# Caenorhabditis elegans F37A4.4 – Ankyrin repeat-containing protein F37A4.4

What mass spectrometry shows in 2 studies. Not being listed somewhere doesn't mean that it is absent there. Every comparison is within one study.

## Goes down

• 1-day-old adult Caenorhabditis elegans wild-type worms; cisplatin (300 ug/ml, 6 h) vs untreated: 1.5× (n=4)
• 1-day-old adult Caenorhabditis elegans sek-1 mutant worms; cisplatin (300 ug/ml, 6 h) vs untreated, in sek-1 mutants: 1.3× (n=4)

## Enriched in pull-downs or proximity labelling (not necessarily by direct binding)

• TurboID proximity-labelling pull-downs from adult Caenorhabditis elegans; TurboID::PRG-1 pull-down vs TurboID::PIE-1 3'UTR control: 8.5× (n=3)
• TurboID proximity-labelling pull-downs from adult Caenorhabditis elegans; TurboID::NPP-14 pull-down vs TurboID::PIE-1 3'UTR control: 2.5× (n=3)